## Clostridioides difficile glutamine synthetase (glnA)

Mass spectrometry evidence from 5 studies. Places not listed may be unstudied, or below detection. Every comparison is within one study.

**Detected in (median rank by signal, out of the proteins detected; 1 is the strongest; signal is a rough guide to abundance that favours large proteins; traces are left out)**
- cultured cells (Clostridioides difficile with Agathobacter rectalis); no. 520 of 1700 (1 study)
- cultured cells; no. 520 of 1600 (3 studies, 250 to 1200)

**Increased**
- co-culture with Bifidobacterium longum (separated by transwell membrane, 10 h) vs monoculture [Clostridioides difficile ATCC 9689 cells grown in RCM medium in a transwell bottom chamber]: 1.8× (n=4)
- co-culture with Agathobacter rectalis vs mono-culture [Clostridioides difficile 630 grown anaerobically in mGAM medium]: 3.9× (n=4)

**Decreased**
- spores vs vegetative cells [spores of Clostridioides difficile 630 vs vegetative cells of Clostridioides difficile 630 grown in culture]: 3.1× (n=3)